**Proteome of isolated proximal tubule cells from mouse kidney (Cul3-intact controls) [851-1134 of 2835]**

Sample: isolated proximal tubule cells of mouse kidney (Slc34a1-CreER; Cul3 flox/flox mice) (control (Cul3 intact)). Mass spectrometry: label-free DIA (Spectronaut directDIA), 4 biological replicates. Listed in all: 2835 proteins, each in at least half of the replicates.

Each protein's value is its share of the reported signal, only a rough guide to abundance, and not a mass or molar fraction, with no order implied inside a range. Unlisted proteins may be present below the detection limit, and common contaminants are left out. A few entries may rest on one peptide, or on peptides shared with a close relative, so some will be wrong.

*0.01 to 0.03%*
Abcc2 (ATP-binding cassette sub-family C member 2) [Q8VI47]; Ace2 (Angiotensin-converting enzyme 2) [Q8R0I0]; Acot12 (Acetyl-coenzyme A thioesterase) [Q9DBK0]; Acot4 (Peroxisomal succinyl-coenzyme A thioesterase) [Q8BWN8]; Acsf2 (Medium-chain acyl-CoA ligase ACSF2, mitochondrial) [Q8VCW8]; Acsm3 (Acyl-coenzyme A synthetase ACSM3, mitochondrial) [Q3UNX5]; Actn4 (Alpha-actinin-4) [P57780]; Actr2 (Actin-related protein 2) [P61161]; Adh5 (Alcohol dehydrogenase class-3) [P28474]; Afg3l2 (Mitochondrial inner membrane m-AAA protease component AFG3L2) [Q8JZQ2]; Alad (Delta-aminolevulinic acid dehydratase) [P10518]; Albfm1 (Albumin superfamily member 1) [F8VQ07]; Ambp (Protein AMBP) [Q07456]; Ank3 (Ankyrin-3) [G5E8K5]; Anp32a (Acidic leucine-rich nuclear phosphoprotein 32 family member A) [O35381]; Apoa4 (Apolipoprotein A-IV) [P06728]; Arf4 (ADP-ribosylation factor 4) [P61750]; Arhgdia (Rho GDP-dissociation inhibitor 1) [Q99PT1]; Arl6ip5 (PRA1 family protein 3) [Q8R5J9].
Arpc1a (Actin-related protein 2/3 complex subunit 1A) [Q9R0Q6]; Arpc1b (Actin-related protein 2/3 complex subunit 1B) [Q9WV32]; Arpc2 (Actin-related protein 2/3 complex subunit 2) [Q9CVB6]; Arpc3 (Actin-related protein 2/3 complex subunit 3) [Q9JM76]; Atp11a (Phospholipid-transporting ATPase IH) [P98197]; Atp6v1b1 (V-type proton ATPase subunit B, kidney isoform) [Q91YH6]; Atp6v1c1 (V-type proton ATPase subunit C 1) [Q9Z1G3]; Atp6v1c2 (V-type proton ATPase subunit C 2) [Q99L60]; Bcap31 (B-cell receptor-associated protein 31) [Q61335]; Bckdhb (2-oxoisovalerate dehydrogenase subunit beta, mitochondrial) [Q6P3A8]; Bckdk (Branched-chain alpha-ketoacid dehydrogenase kinase) [O55028]; Bola3 (BolA-like protein 3) [Q8CEI1]; C5 (Complement C5) [P06684]; Ca3 (Carbonic anhydrase 3) [P16015]; Calml4 (Calmodulin-like protein 4) [Q91WQ9]; Cct2 (T-complex protein 1 subunit beta) [P80314]; Cct6a (T-complex protein 1 subunit zeta) [P80317]; Cct7 (T-complex protein 1 subunit eta) [P80313]; Cd63 (CD63 antigen) [P41731].
Cda (Cytidine deaminase) [P56389]; Cdh1 (Cadherin-1) [P09803]; Chchd6 (MICOS complex subunit Mic25) [Q91VN4]; Chd4 (Chromodomain-helicase-DNA-binding protein 4) [Q6PDQ2]; Chil3 (Chitinase-like protein 3) [O35744]; Chp1 (Calcineurin B homologous protein 1) [P61022]; Chpt1 (Cholinephosphotransferase 1) [Q8C025]; Cisd3 (CDGSH iron-sulfur domain-containing protein 3, mitochondrial) [B1AR13]; Clic1 (Chloride intracellular channel protein 1) [Q9Z1Q5]; Clic4 (Chloride intracellular channel protein 4) [Q9QYB1]; Clu (Clusterin) [Q06890]; Cnpy2 (Protein canopy homolog 2) [Q9QXT0]; Coa6 (Cytochrome c oxidase assembly factor 6 homolog) [Q8BGD8]; Coasy (Bifunctional coenzyme A synthase) [Q9DBL7]; Col6a2 (Collagen alpha-2(VI) chain) [Q02788]; Cops8 (COP9 signalosome complex subunit 8) [Q8VBV7]; Coq4 (Ubiquinone biosynthesis protein COQ4 homolog, mitochondrial) [Q8BGB8]; Coq7 (NADPH-dependent 3-demethoxyubiquinone 3-hydroxylase, mitochondrial) [P97478]; Coq8a (Atypical kinase COQ8A, mitochondrial) [Q60936].
Cotl1 (Coactosin-like protein) [Q9CQI6]; Cox14 (Cytochrome c oxidase assembly protein COX14) [Q8BH51]; Cpne3 (Copine-3) [Q8BT60]; Cpq (Carboxypeptidase Q) [Q9WVJ3]; Ctnnd1 (Catenin delta-1) [P30999]; Ctsh (Pro-cathepsin H) [P49935]; Cttn (Src substrate cortactin) [Q60598]; Cyp51a1 (Lanosterol 14-alpha demethylase) [Q8K0C4]; D2hgdh (D-2-hydroxyglutarate dehydrogenase, mitochondrial) [Q8CIM3]; Ddx39a (ATP-dependent RNA helicase DDX39A) [Q8VDW0]; Ddx3x (ATP-dependent RNA helicase DDX3X) [Q62167]; Ddx5 (Probable ATP-dependent RNA helicase DDX5) [Q61656]; Dhodh (Dihydroorotate dehydrogenase (quinone), mitochondrial) [O35435]; Dhrs7b (Dehydrogenase/reductase SDR family member 7B) [Q99J47]; Dlg1 (Disks large homolog 1) [Q811D0]; Dnah12 (Dynein axonemal heavy chain 12) [Q3V0Q1]; Dnajc13 (J domain-containing protein) [D4AFX7]; Dnpep (Aspartyl aminopeptidase) [Q9Z2W0]; Dst (Dystonin) [Q91ZU6].
Echdc1 (Ethylmalonyl-CoA decarboxylase) [Q9D9V3]; Echdc3 (Enoyl-CoA hydratase domain-containing protein 3, mitochondrial) [Q9D7J9]; Eea1 (Early endosome antigen 1) [Q8BL66]; Eef1b (Elongation factor 1-beta) [O70251]; Eif3b (Eukaryotic translation initiation factor 3 subunit B) [Q8JZQ9]; Eif5a (Eukaryotic translation initiation factor 5A-1) [P63242]; Endog (Endonuclease G, mitochondrial) [O08600]; Epb41l5 (Band 4.1-like protein 5) [Q8BGS1]; Ephx2 (Bifunctional epoxide hydrolase 2) [P34914]; Erh (Enhancer of rudimentary homolog) [P84089]; Erlin1 (Erlin-1) [Q91X78]; Eva1a (Protein eva-1 homolog A) [Q91WM6]; Ewsr1 (RNA-binding protein EWS) [Q61545]; Faap100 (Fanconi anemia core complex-associated protein 100) [A2ACJ2]; Fbl (rRNA 2'-O-methyltransferase fibrillarin) [P35550]; Fcgrt (IgG receptor FcRn large subunit p51) [Q61559]; Fga (Fibrinogen alpha chain) [E9PV24]; Fkbp4 (Peptidyl-prolyl cis-trans isomerase FKBP4) [P30416]; Fmo2 (Dimethylaniline monooxygenase [N-oxide-forming] 2) [Q8K2I3].
Fus (RNA-binding protein FUS) [P56959]; Galm (Galactose mutarotase) [Q8K157]; Gcat (2-amino-3-ketobutyrate coenzyme A ligase, mitochondrial) [O88986]; Get3 (ATPase GET3) [O54984]; Gfm1 (Elongation factor G, mitochondrial) [Q8K0D5]; Glo1 (Lactoylglutathione lyase) [Q9CPU0]; Glrx5 (Glutaredoxin-related protein 5, mitochondrial) [Q80Y14]; Gna13 (Guanine nucleotide-binding protein subunit alpha-13) [P27601]; Gnai1 (Guanine nucleotide-binding protein G(i) subunit alpha-1) [B2RSH2]; Gpd1l (Glycerol-3-phosphate dehydrogenase 1-like protein) [Q3ULJ0]; Gstm5 (Glutathione S-transferase Mu 5) [P48774]; Gstt1 (Glutathione S-transferase theta-1) [Q64471]; Gstt3 (Glutathione S-transferase theta-3) [Q99L20]; Haao (3-hydroxyanthranilate 3,4-dioxygenase) [Q78JT3]; Higd1a (HIG1 domain family member 1A, mitochondrial) [Q9JLR9]; Hmgb1 (High mobility group protein B1) [P63158]; Hnrnpa3 (Heterogeneous nuclear ribonucleoprotein A3) [Q8BG05]; Hnrnpab (Heterogeneous nuclear ribonucleoprotein A/B) [Q99020]; Hnrnpc (Heterogeneous nuclear ribonucleoproteins C1/C2) [Q9Z204].
Hnrnpd (Heterogeneous nuclear ribonucleoprotein D0) [Q60668]; Hnrnpk (Heterogeneous nuclear ribonucleoprotein K) [P61979]; Hp (Haptoglobin) [Q61646]; Hpd (4-hydroxyphenylpyruvate dioxygenase) [P49429]; Hscb (Iron-sulfur cluster co-chaperone protein HscB) [Q8K3A0]; Hspa1b/Hspa1a (Heat shock 70 kDa protein 1B) [P17879]; Ide (Insulin-degrading enzyme) [Q9JHR7]; Idh3a (Isocitrate dehydrogenase [NAD] subunit alpha, mitochondrial) [Q9D6R2]; Idi1 (Isopentenyl-diphosphate Delta-isomerase 1) [P58044]; Igf1r (Insulin-like growth factor 1 receptor) [Q60751]; Ilk (Scaffold protein ILK) [O55222]; Insr (Insulin receptor) [P15208]; Irgm1 (Immunity-related GTPase family M protein 1) [Q60766]; Isca2 (Iron-sulfur cluster assembly 2 homolog, mitochondrial) [Q9DCB8]; Iscu (Iron-sulfur cluster assembly enzyme ISCU) [Q9D7P6]; Krt18 (Keratin, type I cytoskeletal 18) [P05784]; Lamtor2 (Ragulator complex protein LAMTOR2) [Q9JHS3]; Lmnb1 (Lamin-B1) [P14733]; M6pr (Cation-dependent mannose-6-phosphate receptor) [P24668].
Magt1 (Dolichyl-diphosphooligosaccharide--protein glycosyltransferase subunit MAGT1) [Q9CQY5]; Maoa (Amine oxidase [flavin-containing] A) [Q64133]; Mars1 (Methionine--tRNA ligase, cytoplasmic) [Q68FL6]; Mcur1 (Mitochondrial calcium uniporter regulator 1) [Q9CXD6]; Me1 (NADP-dependent malic enzyme) [P06801]; Me3 (NADP-dependent malic enzyme, mitochondrial) [Q8BMF3]; Mecr (Enoyl-[acyl-carrier-protein] reductase, mitochondrial) [Q9DCS3]; Mgam (Maltase-glucoamylase) [A0A571BF69]; MGI:1925941 (UPF0598 protein C8orf82 homolog) [Q8VE95]; Miox (Inositol oxygenase) [Q9QXN5]; Mipep (Mitochondrial intermediate peptidase) [A6H611]; Mrpl21 (Large ribosomal subunit protein bL21m) [Q9D1N9]; Mrpl22 (Large ribosomal subunit protein uL22m) [Q8BU88]; Mrpl28 (Large ribosomal subunit protein bL28m) [Q9D1B9]; Mrpl50 (Large ribosomal subunit protein mL50) [Q8VDT9]; Mrps10 (Small ribosomal subunit protein uS10m) [Q80ZK0]; Mrps15 (Small ribosomal subunit protein uS15m) [Q9DC71]; Mrps17 (Small ribosomal subunit protein uS17m) [Q9CQE3]; Mrps18a (Large ribosomal subunit protein mL66) [Q99N85].
Mrps2 (Small ribosomal subunit protein uS2m) [Q924T2]; Mrps22 (Small ribosomal subunit protein mS22) [Q9CXW2]; Mrps25 (Small ribosomal subunit protein mS25) [Q9D125]; Mrps26 (Small ribosomal subunit protein mS26) [Q80ZS3]; Mrps27 (Small ribosomal subunit protein mS27) [Q8BK72]; Mrps28 (Small ribosomal subunit protein bS1m) [Q9CY16]; Mrps33 (Small ribosomal subunit protein mS33) [Q9D2R8]; Mrrf (Ribosome-recycling factor, mitochondrial) [Q9D6S7]; Myh14 (Myosin-14) [Q6URW6]; Myom1 (Myomesin-1) [Q62234]; Naga (Alpha-N-acetylgalactosaminidase) [Q9QWR8]; Nampt (Nicotinamide phosphoribosyltransferase) [Q99KQ4]; Nceh1 (Neutral cholesterol ester hydrolase 1) [Q8BLF1]; Ncstn (Nicastrin) [P57716]; Ndufaf2 (NADH dehydrogenase [ubiquinone] 1 alpha subcomplex assembly factor 2) [Q59J78]; Nmnat3 (Nicotinamide/nicotinic acid mononucleotide adenylyltransferase 3) [Q99JR6]; Nomo1 (BOS complex subunit NOMO1) [Q6GQT9]; Npl (N-acetylneuraminate lyase) [Q9DCJ9]; Nsf (Vesicle-fusing ATPase) [P46460].
Osbpl3 (Oxysterol-binding protein-related protein 3) [Q9DBS9]; Oxsm (3-oxoacyl-[acyl-carrier-protein] synthase, mitochondrial) [Q9D404]; Pabpc1 (Polyadenylate-binding protein 1) [P29341]; Pafah1b1 (Platelet-activating factor acetylhydrolase IB subunit beta) [P63005]; Pakap (PALM2-AKAP2 fusion protein) [O54931]; Pdcd5 (Programmed cell death protein 5) [P56812]; Pdia4 (Protein disulfide-isomerase A4) [P08003]; Pdia6 (Protein disulfide-isomerase A6) [Q922R8]; Pdk3 ([Pyruvate dehydrogenase (acetyl-transferring)] kinase isozyme 3, mitochondrial) [Q922H2]; Pepd (Xaa-Pro dipeptidase) [Q11136]; Pfn2 (Profilin-2) [Q9JJV2]; Pgd (6-phosphogluconate dehydrogenase, decarboxylating) [Q9DCD0]; Plekha6 (Pleckstrin homology domain-containing family A member 6) [Q7TQG1]; Plpbp (Pyridoxal phosphate homeostasis protein) [Q9Z2Y8]; Pnp (Purine nucleoside phosphorylase) [P23492]; Pnpt1 (Polyribonucleotide nucleotidyltransferase 1, mitochondrial) [Q8K1R3]; Ppp1cc (Serine/threonine-protein phosphatase PP1-gamma catalytic subunit) [P63087]; Ppp2cb/Ppp2ca (Serine/threonine-protein phosphatase 2A catalytic subunit beta isoform) [P62715]; Ppp2r1a (Serine/threonine-protein phosphatase 2A 65 kDa regulatory subunit A alpha isoform) [Q76MZ3].
Psma1 (Proteasome subunit alpha type-1) [Q9R1P4]; Psma7 (Proteasome subunit alpha type-7) [Q9Z2U0]; Psme1 (Proteasome activator complex subunit 1) [P97371]; Ptcd3 (Small ribosomal subunit protein mS39) [Q14C51]; Ptgds (Prostaglandin-H2 D-isomerase) [O09114]; Purb (Transcriptional regulator protein Pur-beta) [O35295]; Rab17 (Ras-related protein Rab-17) [P35292]; Rab33b (Ras-related protein Rab-33B) [O35963]; Rab35 (Ras-related protein Rab-35) [Q6PHN9]; Rack1 (Small ribosomal subunit protein RACK1) [P68040]; Ralb (Ras-related protein Ral-B) [Q9JIW9]; Rap1b (Ras-related protein Rap-1b) [Q99JI6]; Rbmx (RNA-binding motif protein, X chromosome) [Q9WV02]; Rdh14 (Retinol dehydrogenase 14) [Q9ERI6]; Rmdn1 (Regulator of microtubule dynamics protein 1) [Q9DCV4]; Rnps1 (RNA-binding protein with serine-rich domain 1) [Q99M28]; Rpl12 (Large ribosomal subunit protein uL11) [P35979]; Rpl17 (Large ribosomal subunit protein uL22) [Q9CPR4]; Rpl23 (Large ribosomal subunit protein uL14) [P62830].
Rpl29 (Large ribosomal subunit protein eL29) [P47915]; Rpl32 (Large ribosomal subunit protein eL32) [P62911]; Rpl34 (Large ribosomal subunit protein eL34) [Q9D1R9]; Rpl36a (Large ribosomal subunit protein eL42) [P83882]; Rpl39 (Large ribosomal subunit protein eL39) [P62892]; Rps12 (Small ribosomal subunit protein eS12) [P63323]; Rps17 (Small ribosomal subunit protein eS17) [P63276]; Rps19 (Small ribosomal subunit protein eS19) [Q9CZX8]; Rps21 (Small ribosomal subunit protein eS21) [Q9CQR2]; Rps24 (Small ribosomal subunit protein eS24) [P62849]; Rps25 (Small ribosomal subunit protein eS25) [P62852]; Rps26 (Small ribosomal subunit protein eS26) [P62855]; Rps5 (Small ribosomal subunit protein uS7) [P97461]; Rtn4ip1 (NAD(P)H oxidoreductase RTN4IP1, mitochondrial) [Q924D0]; S100a11 (Protein S100-A11) [P50543]; Sec22b (Vesicle-trafficking protein SEC22b) [O08547]; Serpinc1 (Antithrombin-III) [P32261]; Serpinh1 (Serpin H1) [P19324]; Sigirr (Single Ig IL-1-related receptor) [Q9JLZ8].
Slc12a1 (Solute carrier family 12 member 1) [P55014]; Slc1a1 (Excitatory amino acid transporter 3) [P51906]; Slc22a12 (Solute carrier family 22 member 12) [Q8CFZ5]; Slc22a5 (Organic cation/carnitine transporter 2) [Q9Z0E8]; Slc25a15 (Mitochondrial ornithine transporter 1) [Q9WVD5]; Slc2a2 (Solute carrier family 2, facilitated glucose transporter member 2) [P14246]; Slc30a9 (Proton-coupled zinc antiporter SLC30A9, mitochondrial) [Q5IRJ6]; Slc44a4 (Choline transporter-like protein 4) [Q91VA1]; Slc5a10 (Sodium/mannose cotransporter SLC5A10) [Q5SWY8]; Slc5a12 (Sodium-coupled monocarboxylate transporter 2) [Q49B93]; Snd1 (Staphylococcal nuclease domain-containing protein 1) [Q78PY7]; Snrpb/Snrpn (Small nuclear ribonucleoprotein-associated protein B) [P27048]; Snrpd3 (Small nuclear ribonucleoprotein Sm D3) [P62320]; Sntb2 (Beta-2-syntrophin) [Q61235]; Snx2 (Sorting nexin-2) [Q9CWK8]; Srsf4 (Serine/arginine-rich splicing factor 4) [Q8VE97]; Ssr4 (Translocon-associated protein subunit delta) [Q62186]; St13 (Hsc70-interacting protein) [Q99L47]; Stxbp2 (Syntaxin-binding protein 2) [Q64324].
Sumo2/Sumo3 (Small ubiquitin-related modifier 2) [P61957]; Taldo1 (Transaldolase) [Q93092]; Tars1 (Threonine--tRNA ligase 1, cytoplasmic) [Q9D0R2]; Tcaf2 (TRPM8 channel-associated factor 2) [Q921K8]; Tecr (Very-long-chain enoyl-CoA reductase) [Q9CY27]; Tfam (Transcription factor A, mitochondrial) [P40630]; Tha1 (Beta_elim_lyase domain-containing protein) [Q6XPS7]; Thbs1 (Thrombospondin-1) [P35441]; Tinagl1 (Tubulointerstitial nephritis antigen-like) [Q99JR5]; Tmbim6 (Bax inhibitor 1) [Q9D2C7]; Tmod3 (Tropomodulin-3) [Q9JHJ0]; Tmt1b (Thiol S-methyltransferase TMT1B) [Q9DD20]; Tomm22 (Mitochondrial import receptor subunit TOM22 homolog) [Q9CPQ3]; Tomm40 (Mitochondrial import receptor subunit TOM40 homolog) [Q9QYA2]; Tomm5 (Mitochondrial import receptor subunit TOM5 homolog) [B1AXP6]; Tpmt (Thiopurine S-methyltransferase) [O55060]; Trabd (TraB domain-containing protein) [Q99JY4]; Tspan9 (Tetraspanin-9) [Q8BJU2]; Ttr (Transthyretin) [P07309].
Tubb2a (Tubulin beta-2A chain) [Q7TMM9]; Txndc17 (Thioredoxin domain-containing protein 17) [Q9CQM5]; Txndc5 (Thioredoxin domain-containing protein 5) [Q91W90]; Uap1l1 (UDP-N-acetylhexosamine pyrophosphorylase-like protein 1) [Q3TW96]; Ube2n (Ubiquitin-conjugating enzyme E2 N) [P61089]; Ufm1 (Ubiquitin-fold modifier 1) [P61961]; Ugt3a1 (UDP-glucuronosyltransferase 3A1) [Q3UP75]; Umod (Uromodulin) [Q91X17]; Utrn (Utrophin) [E9Q6R7]; Xpnpep1 (Xaa-Pro aminopeptidase 1) [Q6P1B1]; Yes1 (Tyrosine-protein kinase Yes) [Q04736]; Ywhab (14-3-3 protein beta/alpha) [Q9CQV8]; Ywhaq (14-3-3 protein theta) [P68254].

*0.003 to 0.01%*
Fdxr (NADPH:adrenodoxin oxidoreductase, mitochondrial) [Q61578]; Lrrc8d (Volume-regulated anion channel subunit LRRC8D) [Q8BGR2]; Papss2 (Bifunctional 3'-phosphoadenosine 5'-phosphosulfate synthase 2) [O88428]; Pcyox1 (Prenylcysteine oxidase 1) [Q9CQF9]; Stoml2 (Stomatin-like protein 2, mitochondrial) [Q99JB2].